# RPS11 (Ribosomal protein S11), Chlorocebus sabaeus [A0A0D9S3T6]

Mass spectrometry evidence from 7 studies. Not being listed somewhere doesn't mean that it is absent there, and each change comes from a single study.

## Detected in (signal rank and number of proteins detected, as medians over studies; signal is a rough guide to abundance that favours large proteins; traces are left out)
* COS-7 cells | no. 340 of 7900 (1 study)
* Vero E6 cells (Chlorocebus sabaeus with Severe acute respiratory syndrome coronavirus 2) | no. 420 of 2900 (6 studies, 220 to 1400)
* Vero E6 cells | no. 1200 of 5100 (2 studies, 420 to 1900)